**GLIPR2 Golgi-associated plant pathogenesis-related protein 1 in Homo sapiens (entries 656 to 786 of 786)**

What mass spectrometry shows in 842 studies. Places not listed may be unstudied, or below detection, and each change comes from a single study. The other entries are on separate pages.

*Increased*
- blood frozen at -80 °C for 21 days vs fresh, ultracentrifuged vesicles [erythrocyte membrane vesicles from human donor erythrocytes, purified by ultracentrifugation on a citrate cushion]: 5.8x (n=3)
- day 3 vs day 0 of neuronal induction, 2D culture [human ReNcell neural stem cells differentiated into neurons]: 2.8x (n=2)
- day 8 vs day 0 of neuronal induction, 2D culture [human ReNcell neural stem cells differentiated into neurons]: 3.5x (n=2)
- day 18 vs day 0 of neuronal induction, 2D culture [human ReNcell neural stem cells differentiated into neurons]: 2.7x (n=2)
- day 3 vs day 0 of neuronal induction, 3D culture [human ReNcell neural stem cells differentiated into neurons]: 1.7x (n=2); this study has 2 more such comparisons
- CTCF degradation by IAA (24 h) vs untreated [human SEM B-cell acute lymphoblastic leukemia cells carrying an auxin-inducible degron on CTCF]: 1.6x (n=3)
- CTCF degradation by IAA (48 h) vs untreated [human SEM B-cell acute lymphoblastic leukemia cells carrying an auxin-inducible degron on CTCF]: 2.4x (n=3)
- 10 µM TBBPA vs DMSO (4 days) [in vitro differentiated human SGBS adipocytes]: 1.5x (n=4)
- differentiated vs undifferentiated, wild type [human SH-SY5Y neuroblastoma cells]: 2.7x (n=3)
- FT671 vs DMSO, undifferentiated [human SH-SY5Y neuroblastoma cells]: 2.7x (n=3)
- retinoic acid in 10% FBS for 6 days vs undifferentiated [human SH-SY5Y neuroblastoma cells]: 3x (n=3)
- retinoic acid then retinoic acid plus TPA in 10% FBS for 6 days vs undifferentiated [human SH-SY5Y neuroblastoma cells]: 2.1x (n=3)
- retinoic acid in 3% FBS for 6 days vs undifferentiated [human SH-SY5Y neuroblastoma cells]: 2.4x (n=3)
- 2 days after wounding vs 1 day after wounding [full-thickness skin biopsies from leg wounds of healthy older adults]: 1.5x (n=14)
- 7 days after wounding vs 1 day after wounding [full-thickness skin biopsies from leg wounds of healthy older adults]: 1.7x (n=14)
- 500 nM decitabine vs untreated [human SKOV3-IP1 ovarian cancer cells]: 2.5x (n=3)
- leiomyosarcoma vs undifferentiated pleomorphic sarcoma [formalin-fixed paraffin-embedded soft tissue sarcoma tumours from patients]: 1.7x (n=10)
- periprosthetic joint infection vs non-infectious arthroplasty failure [sonicate fluid from arthroplasty components removed at revision surgery from people]: 1.6x (n=24)
- DOT1L inhibitor plus EZH2 inhibitor vs DMSO [human SU-DHL-6 diffuse large B cell lymphoma cells]: 1.5x (n=4)
- MZ1-resistant vs parental [human SUM159 breast cancer cells]: quantified only in MZ1-resistant (n=4)
- Pladienolide B (1.5 nM, 48 h) vs untreated [human SW620 colorectal adenocarcinoma cells]: 1.5x (n=3)
- PMA-differentiated M0 macrophages vs undifferentiated THP-1 monocytes [PMA-differentiated human THP-1 macrophages vs human THP-1 cells]: 3.8x (n=3)
- 2% DMSO vs N2B27 medium without DMSO [human naive pluripotent stem cells differentiated in 2D culture toward trophectoderm]: 2.3x
- DON vs untreated [human U937 promonocytic cells]: 1.5x (n=3)
- DON plus prostratin vs untreated [human U937 promonocytic cells]: 1.5x (n=3)

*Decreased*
- adrenocortical tumour vs normal adrenal tissue [adrenal gland tissue from children]: 1.8x (n=32)
- about 31-33 weeks vs about 20 weeks of gestation [albumin-depleted amniotic fluid from pregnant women]: 1.7x (n=7)
- severe calcific aortic stenosis vs non-stenotic controls [aortic valve tissue from human patients]: 1.8x (n=9)
- Y-39983 ROCK inhibitor (1 µM, 48 h) vs vehicle control [human ARPE-19 retinal pigment epithelial cells]: 1.9x (n=3)
- ulcerative colitis affected area vs control [ascending colon biopsies from pediatric patients]: 2.1x (n=30)
- EBV infection (2 days) vs uninfected [primary B cells isolated from human peripheral blood and cultured]: 1.8x (n=3)
- EBV infection (4 days) vs uninfected [primary B cells isolated from human peripheral blood and cultured]: 1.9x (n=3)
- EBV infection (7 days) vs uninfected [primary B cells isolated from human peripheral blood and cultured]: 2.2x (n=3)
- EBV infection (14 days) vs uninfected [primary B cells isolated from human peripheral blood and cultured]: 3.1x (n=3)
- EBV infection (28 days) vs uninfected [primary B cells isolated from human peripheral blood and cultured]: 5.1x (n=3)
- bone marrow (immature) reticulocytes vs circulating reticulocytes [human bone marrow reticulocytes vs human circulating reticulocytes isolated from peripheral blood]: 2.5x (n=4)
- primary colorectal cancer tumour vs normal colon tissue [formalin-fixed paraffin-embedded tissue from colorectal cancer patients]: 2.1x (n=16)
- colorectal cancer tumor vs adjacent normal tissue [colon tissue from colorectal cancer patients]: 2.8x (n=45)
- colorectal adenocarcinoma vs matched benign colonic mucosa [colorectal adenocarcinoma tissue of colorectal cancer patients vs colonic mucosa of colorectal cancer patients]: 1.8x (n=15)
- FBL knockdown vs scrambled control, 96 h [cultured human cells]: 1.7x (n=3)
- STIL vs FOXJ1-negative epithelium [laser-microdissected epithelial cells from human fallopian tube lesions and high-grade serous carcinoma]: 1.9x (n=8)
- MARCHF6 knockout vs non-targeting control [human HEK293T cells]: 1.3x (n=3)
- HCMV infection (72 h) vs mock, in wild-type cells [human HFF-1 foreskin fibroblasts]: 1.6x (n=4)
- HCMV infection (72 h) vs mock, in ZAP knockout cells [human HFF-1 foreskin fibroblasts]: 1.7x (n=4)
- 10 µM DUBTAC A1 (48 h) vs DMSO [human Huh7 cells]: 1.6x (n=3)
- iPSC 201B7 vs parental dermal fibroblasts [human induced pluripotent stem cells 201B7 vs human dermal fibroblasts HDF1388 in culture]: 9.2x (n=3)
- JC polyomavirus infection (day 14) vs mock infection [small extracellular vesicles from the supernatant of human iPSC-derived astrocytes]: 1.7x (n=4)
- JC polyomavirus infection (day 21) vs mock infection [small extracellular vesicles from the supernatant of human iPSC-derived astrocytes]: 1.8x (n=4)
- JC polyomavirus infection (day 28) vs mock infection [small extracellular vesicles from the supernatant of human iPSC-derived astrocytes]: 2.1x (n=4)
- TNFα and IL-1β stimulation (14 days) vs unstimulated [small extracellular vesicles from the supernatant of human iPSC-derived astrocytes]: 2.1x (n=5)
- IFNγ plus LPS (48 h) vs untreated [macrophages differentiated from human induced pluripotent stem cells]: 1.6x (n=3)
- RNF19B activation vs non-targeting control, both after CTL019 CAR-T cells [human JeKo-1 mantle cell lymphoma cells with CRISPR activation]: 1.6x (n=3)
- imatinib-resistant ImR vs parental K562, both drug-free [human K562 chronic myeloid leukemia cells and their imatinib-resistant derivative ImR]: 1.9x (n=4)
- 50 µM forskolin (24 h) vs ethanol solvent control [human KGN granulosa tumor cells]: 1.6x (n=3)
- differentiation day 4 (96 h) vs proliferating myoblasts (day -1) [immortalized human KM155C25 skeletal muscle satellite cells]: 1.4x (n=3)
- hepatocellular carcinoma vs intrahepatic cholangiocarcinoma on normal liver [fresh-frozen tumour tissue from patients with liver or bile duct cancers]: 2.5x (n=6)
- liver metastasis vs normal adjacent colon mucosa [liver tissue of patients with metastatic colorectal cancer vs colon tissue of patients with metastatic colorectal cancer]: 6.7x (n=4)
- lung tumor vs normal tumor-adjacent tissue [lung tissue of non-small cell lung cancer patients]: 1.6x (n=25)
- M2a (M-CSF, then IL-4 and IL-13) vs M1 (GM-CSF, then LPS and IFN-γ) [primary human monocyte-derived macrophages differentiated in vitro from blood CD14+ monocytes]: 2.3x (n=4)
- M2c (M-CSF, then IL-10) vs M1 (GM-CSF, then LPS and IFN-γ) [primary human monocyte-derived macrophages differentiated in vitro from blood CD14+ monocytes]: 1.9x (n=4)
- DOT1L inhibitor plus EZH2 inhibitor vs DMSO [human OCI-Ly8 diffuse large B cell lymphoma cells]: 1.8x (n=4)
- 100 nM IMP1088 for 18 h vs DMSO [membrane proteins enriched by Triton X-114 phase separation from human P493-6 cells]: 2.4x (n=4)
- sotorasib (5 days) vs DMSO [human pancreatic ductal adenocarcinoma cells]: 1.9x (n=3)
- late-stage vs early-stage model [bioprinted 3D vascularized placenta barrier tissue models made from primary human trophoblasts and stroma cells]: 2.8x (n=3)
- signet ring carcinoma cells vs non-cancerous epithelial cells [laser-microdissected cells from formalin-fixed prostate tissue of a patient with signet ring cell carcinoma]: 2.1x (n=3)
- synovial sarcoma vs undifferentiated pleomorphic sarcoma [formalin-fixed paraffin-embedded soft tissue sarcoma tumours from patients]: 2.2x (n=8)
- 4 days vs 0 min of differentiation [human pluripotent stem cells differentiating into cerebral organoids]: 1.7x (n=4)
- 8 days vs 0 min of differentiation [human pluripotent stem cells differentiating into cerebral organoids]: 1.7x (n=4)
- SW620 vs SW480 cells [human SW620 colorectal adenocarcinoma cells vs human SW480 colorectal adenocarcinoma cells]: 2.9x (n=3)
- chronic vs acute stimulation at day 6 [in vitro stimulated primary human T cells]: 1.7x (n=3)
- chronic vs acute stimulation at day 8 [in vitro stimulated primary human T cells]: 2.2x (n=3)
- Semliki Forest virus infection vs mock [human THP-1 cells]: 1.6x (n=4)
- U266 EVs vs MM.1s EVs [extracellular vesicles from human U266 multiple myeloma cells vs extracellular vesicles from human MM.1s multiple myeloma cells]: 2.4x (n=3)
- MS chronic inactive lesion vs control white matter [laser-microdissected formalin-fixed post-mortem human brain tissue]: 3.4x (n=3)

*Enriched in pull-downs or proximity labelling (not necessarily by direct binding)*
- extracellular vesicles vs conditioned medium [extracellular vesicles from primary human adipose-derived stem/stromal cells cultured in serum-free medium vs conditioned medium of primary human adipose-derived stem/stromal cells cultured in serum-free medium]: quantified only in ASC vesicles (n=3)
- nanoparticle set A enrichment vs no nanoparticles [human cerebrospinal fluid peptides in the flow-through of mixed-mode anion exchange glycopeptide enrichment]: 6.5x (n=2)
- RP11-433J24.5 microprotein pull-down vs FLAG control [anti-FLAG pull-downs from human cells expressing FLAG-tagged constructs]: 2x (n=3)
- NDUFA9 pull-down vs mitochondrial-targeted control, empty vector, DMSO [streptavidin pull-downs of mitochondrial fractions from human cultured cells expressing TurboID (BF) fusions]: 3.5x (n=3)
- ATP5A pull-down vs mitochondrial-targeted control, empty vector, DMSO [streptavidin pull-downs of mitochondrial fractions from human cultured cells expressing TurboID (BF) fusions]: 2.9x (n=3)
- IQGAP3 promoter region 1 DNA pull-down vs control pull-down [biotinylated DNA pull-downs from nuclear extracts of human glioblastoma stem cells]: 9.4x (n=2)
- IQGAP3 promoter region 2 DNA pull-down vs control pull-down [biotinylated DNA pull-downs from nuclear extracts of human glioblastoma stem cells]: 9.3x (n=2)
- MCP-BEL1-VP16x2 pull-down vs unfused MCP pull-down [anti-FLAG pull-downs from human HEK293T cells expressing dCas9 and a CXCR4-targeting gRNA]: quantified only in BEL1-VP16x2 (n=4)
- MCP-VP16x2-BEL1 pull-down vs unfused MCP pull-down [anti-FLAG pull-downs from human HEK293T cells expressing dCas9 and a CXCR4-targeting gRNA]: quantified only in VP16x2-BEL1 (n=4)
- MCP-VIRF2-ICP4-11-MLLx3 pull-down vs unfused MCP pull-down [anti-FLAG pull-downs from human HEK293T cells expressing dCas9 and a CXCR4-targeting gRNA]: quantified only in VIRF2-ICP4-MLLx3 (n=4)
- MSLN immunoprecipitation in wild-type vs MSLN knockout cells [anti-mesothelin immunoprecipitates from human NOMO-1 acute myeloid leukemia cells]: 4x (n=5)
- 673A-MA probe pull-down vs DMSO no-probe control [streptavidin pull-downs from human cells with doxycycline-induced NRAS Q61R expression after 14 days of senescence induction]: 8.9x (n=4)
- FRS2-APEX2 pull-down vs FRS2-mNeonGreen no-APEX control, in serum-free medium [streptavidin pull-downs of biotin-phenol-labeled proteins from human UW228 medulloblastoma cells expressing FRS2 fusions]: 2.1x (n=3)

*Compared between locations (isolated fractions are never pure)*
- embryonal carcinoma cells vs foreskin fibroblasts [Homo sapiens]: 6.4x lower (n=3)
- primary adipocytes vs stromal vascular fraction [Homo sapiens]: 1.8x higher (n=7)
- heparin cation exchange peak vs protein extract [guanidine-HCl extracts of thoracic aortic aneurysm tissue from patients]: 4.2x higher (n=4)
- blood outgrowth endothelial cells vs umbilical vein endothelial cells, both untreated [Homo sapiens]: 2.3x higher (n=3)
- density fraction 4 (endo-lysosomal-enriched EVs) vs fraction 1 (plasma membrane-enriched EVs) [extracellular vesicles isolated by density gradient from postmortem brain tissue of individuals with Alzheimer's disease]: 2.2x lower (n=8)
- immune-enriched vs tumor-enriched cellular neighborhood [archival FFPE triple-negative breast cancer tissue, laser-microdissected cellular neighborhoods]: 5.9x higher (n=4)
- cancer-associated fibroblasts vs cancer cell lines [Homo sapiens]: 12x higher (n=3)
- P1 subpopulation vs unfractionated bulk sEVs [Homo sapiens cardiac progenitor cells extracellular vesicles]: 2x higher (n=4)
- P1 vs P2 subpopulation [small extracellular vesicles from human cardiac progenitor cell cultures, SEC-separated]: 1.8x higher (n=4)
- membrane/organelle fraction vs cytosol, resting cells [Homo sapiens CD4+ T cells]: 3.7x higher (n=3)
- CD8+ T cells vs B cells [Homo sapiens]: 2.2x higher (n=4)
- embryonic stem cells vs foreskin fibroblasts [Homo sapiens]: quantified only in Fibroblasts (n=3)
- FOXJ1-positive vs FOXJ1-negative epithelium [laser-microdissected epithelial cells from human fallopian tube lesions and high-grade serous carcinoma]: 1.7x lower (n=25)
- fibroblasts vs iPSCs [Homo sapiens]: 7.2x higher (n=3)
- foreskin fibroblasts vs H9 embryonic stem cells [Homo sapiens]: 2.1x higher (n=3)
- foreskin fibroblasts vs HS980 embryonic stem cells [Homo sapiens]: 2.9x higher (n=3)
- nuclear vs cytoplasmic fraction, mock-infected [Homo sapiens foreskin fibroblasts]: 1.8x higher (n=3)
- red HAVOC partition vs bulk section [FFPE IDH-wild-type glioblastoma tissue sections]: 1.8x lower (n=3)
- plasma membrane vs crude membrane in HBMEC/ciB cells [Homo sapiens HBMEC/ciB cells]: 2x higher (n=3)
- HBMEC/ciB vs hCMEC/D3 plasma membrane [Homo sapiens plasma membrane]: 3.2x lower (n=3)
- plasma membrane vs crude membrane in hCMEC/D3 cells [Homo sapiens hCMEC/D3 cells]: 1.7x higher (n=3)
- immortalized HCMEC/D3 cells vs primary HBMVEC [Homo sapiens]: 2x higher (n=3)
- nuclear fraction vs cytoplasmic fraction [Homo sapiens HEK293F cells]: 5.4x higher (n=4)
- HLE cells vs PH5CH hepatocytes [Homo sapiens]: 1.7x lower (n=3)
- HUVECs vs iPSCs [Homo sapiens]: 2.4x higher (n=3)
- neurites vs somata, wild-type ZNF804A [Homo sapiens iPSC-derived cortical neurons]: 1.6x higher (n=5)
- 30,000 g pellet vs 10,000 g pellet [extracellular vesicles from conditioned medium of human Jurkat cells]: 1.7x higher (n=3)
- 100,000 g pellet vs 10,000 g pellet [extracellular vesicles from conditioned medium of human Jurkat cells]: 2.4x higher (n=3)
- KURAMOCHI vs OVSAHO cells [Homo sapiens]: 6x higher (n=6)
- KURAMOCHI vs NIHOVCAR3 cells [Homo sapiens]: 7.7x higher (n=6)
- KURAMOCHI vs CAOV3 cells [Homo sapiens]: 4x higher (n=6)
- low-density vs normal-density neutrophils, both after surgery [Homo sapiens]: 1.9x lower (n=4)
- monocytes vs CD8+ T cells [Homo sapiens]: 4.4x higher (n=4)
- extracellular vesicle fraction vs soluble factor fraction [serum-free conditioned medium of human MRC5 lung fibroblasts]: 12x higher (n=5)
- hSYN1::dTomato+ neurons vs SOX2::EGFP+ progenitors at day 60 [Homo sapiens]: 2.1x lower (n=3)
- hSYN1::dTomato+ neurons vs SOX2::EGFP+ progenitors at day 90 [Homo sapiens]: 2.3x lower (n=3)
- stroma vs tumor epithelium [Homo sapiens]: 5.1x higher (n=15)
- small extracellular vesicles vs cell lysate [human SW480 colorectal cancer cells]: quantified only in SW480 sEV (n=3)
- extracellular vesicles vs whole cell lysate [Homo sapiens trophectoderm stem cells]: quantified only in EVs (n=6)
- visceral vs subcutaneous adipose tissue [Homo sapiens]: 4.5x lower (n=32)
- whole adipose tissue vs stromal vascular fraction [Homo sapiens]: 1.7x higher (n=7)
- purified myelin vs white matter homogenate [Homo sapiens white matter]: 2x higher (n=2)
- white matter vs cortex in control brain [laser-microdissected formalin-fixed post-mortem human brain tissue]: 12x higher (n=3)

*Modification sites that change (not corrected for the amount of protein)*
- K15 ubiquitylation (GlyGly on lysine) (Q9H4G4): atrial fibrillation vs sinus rhythm [left atrial appendage tissue of patients undergoing cardiac valve surgery]: 1.6x higher (n=3)